**Rattus norvegicus Extracellular calcium-sensing receptor (Casr)**

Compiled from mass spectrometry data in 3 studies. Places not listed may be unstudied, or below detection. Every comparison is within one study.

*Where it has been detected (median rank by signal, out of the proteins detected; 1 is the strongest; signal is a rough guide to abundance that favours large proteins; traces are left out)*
- kidney | rank 2700 of 5100 (3 studies, 1500 to 3400)

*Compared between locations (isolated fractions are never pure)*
- Rattus norvegicus | kidney vs lung | quantified only in kidney (n=8, technical repeats)
- Rattus norvegicus | lung vs kidney | quantified only in kidney (n=4)
- Rattus norvegicus | testis vs kidney | quantified only in kidney (n=4)